Oryctolagus cuniculus DPP3 Dipeptidyl peptidase 3

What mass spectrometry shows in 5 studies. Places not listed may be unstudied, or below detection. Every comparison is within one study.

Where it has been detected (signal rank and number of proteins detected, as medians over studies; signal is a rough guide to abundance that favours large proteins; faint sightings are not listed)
- heart left ventricle | no. 820 of 4300 (1 study)
- seminal plasma | no. 270 of 460 (1 study)
- liver (Oryctolagus cuniculus with Rabbit haemorrhagic disease virus) | no. 530 of 1200 (1 study)
- liver | no. 470 of 800 (3 studies, 440 to 520)